## Sus scrofa SPINK13 – Kazal-like domain-containing protein

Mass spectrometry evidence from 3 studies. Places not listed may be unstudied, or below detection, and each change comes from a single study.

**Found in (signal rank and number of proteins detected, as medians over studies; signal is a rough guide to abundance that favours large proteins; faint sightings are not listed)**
sperm [#81 of 1700 (1 study)]
sperm [#140 of 1800 (1 study)]

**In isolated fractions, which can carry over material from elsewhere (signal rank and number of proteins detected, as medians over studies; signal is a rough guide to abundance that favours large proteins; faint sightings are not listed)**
seminal plasma, extracellular vesicles [#330 of 1700 (1 study)]